# I-Urobilinogen

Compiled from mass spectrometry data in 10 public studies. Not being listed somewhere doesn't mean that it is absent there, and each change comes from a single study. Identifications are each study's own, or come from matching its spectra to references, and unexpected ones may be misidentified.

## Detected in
- blood plasma (Homo sapiens) | 2 studies
- feces (Homo sapiens) | 2 studies
- colon contents (Mus musculus) | 2 studies
- cecal contents (Mus musculus) | 2 studies
- blood serum (Homo sapiens) | 1 study
- urine (Homo sapiens) | 1 study
- cecum (Mus musculus) | 1 study
- colon mucosa (Mus musculus) | 1 study

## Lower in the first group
- galactooligosaccharide diet vs control diet, in colonic contents of adult C57BL/6 mice: 5.6x (n=6)